SYP121 Syntaxin-121, Arabidopsis thaliana [Q9ZSD4]

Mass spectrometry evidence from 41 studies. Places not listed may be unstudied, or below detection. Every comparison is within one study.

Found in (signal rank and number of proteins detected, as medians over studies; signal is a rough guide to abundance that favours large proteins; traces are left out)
- leaf trichomes | rank 210 of 940 (1 study)
- leaf epidermis (Arabidopsis thaliana with Fusarium graminearum) | rank 640 of 3600 (1 study)
- leaf epidermis | rank 810 of 3700 (1 study)
- whole plant | rank 1500 of 5600 (4 studies, 560 to 2500)
- root | rank 1800 of 6600 (5 studies, 1400 to 2500)
- cultured cells | rank 1400 of 3500 (3 studies, 660 to 1500)
- shoot | rank 1800 of 5200 (4 studies, 1200 to 4200)
- seed | rank 2400 of 7800 (1 study)
- leaf | rank 1600 of 3100 (8 studies, middle half 1400 to 2000)
- seedling | rank 2100 of 5000 (10 studies, middle half 1500 to 3100)
- cell suspension culture | rank 2200 of 4800 (1 study)

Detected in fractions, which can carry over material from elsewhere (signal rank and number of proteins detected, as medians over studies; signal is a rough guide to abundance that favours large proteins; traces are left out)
- cultured cells, clathrin-coated vesicles | rank 170 of 3400 (1 study)
- leaf, membranes | rank 380 of 2000 (2 studies, 340 to 420)
- root, plasma membrane | rank 620 of 4800 (1 study)
- seed, polysomes | rank 1200 of 5300 (1 study)
- seed, monosomes | rank 1400 of 6300 (1 study)

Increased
- rosette leaves of hydroponically grown Arabidopsis thaliana Col-0 plants | iron deficiency vs control | 2× (n=4)
- rosette leaves of hydroponically grown Arabidopsis thaliana Col-0 plants | simultaneous copper and iron deficiency vs control | 1.7× (n=4)
- leaves of 28-day-old Arabidopsis thaliana plants | pNHP1 line vs wild type | 2.4× (n=3)
- leaves of 28-day-old Arabidopsis thaliana plants | pNHP2 line vs wild type | 2.7× (n=3)
- leaves of 5-week-old Arabidopsis thaliana Col-0 plants | 8 h high light vs normal light | 2.3× (n=4)
- 12-day-old Arabidopsis thaliana seedlings | snap33-1 mutant vs wild type | 1.9× (n=3)
- Arabidopsis thaliana plants | nitrogen starvation vs control with nitrogen, in atg5 knockout | 3.1× (n=4)
- Arabidopsis thaliana plants | nitrogen starvation vs control with nitrogen, in atg7 knockout | 4.3× (n=4)
- Arabidopsis thaliana plants | nitrogen starvation vs control with nitrogen, in atg8 nine-gene mutant | 3.3× (n=4)

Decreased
- whole seedlings of Arabidopsis thaliana Col-0 grown 3 days in the dark | 72 h white light vs 0 h (etiolated) | 1.7× (n=3)
- Arabidopsis thaliana plants | carbon starvation vs control with carbon, in atg7 knockout | 1.6× (n=4)